**Tb927.7.4900 – 5-3 exoribonuclease A, Trypanosoma brucei**

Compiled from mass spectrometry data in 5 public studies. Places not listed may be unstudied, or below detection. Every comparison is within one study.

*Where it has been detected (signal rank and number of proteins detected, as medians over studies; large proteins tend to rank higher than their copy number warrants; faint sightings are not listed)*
* bloodstream form; no. 1200 of 3900 (1 study)
* cultured cells; no. 1300 of 3600 (3 studies, 880 to 1500)

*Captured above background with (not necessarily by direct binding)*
* streptavidin pull-downs from procyclic Trypanosoma brucei cells; ALPH1-TurboID (endogenous) vs parental cells without TurboID: quantified only in ALPH1 endogenous (n=2)
* streptavidin pull-downs from procyclic Trypanosoma brucei cells; CMGC kinase-TurboID vs parental cells without TurboID: quantified only in CMGC kinase bait (n=3)
* mNeonGreen-trap pull-downs from cryomilled procyclic Trypanosoma brucei cells; XRNA-mNeonGreen pull-down vs untagged wild-type cells: 300x (n=4)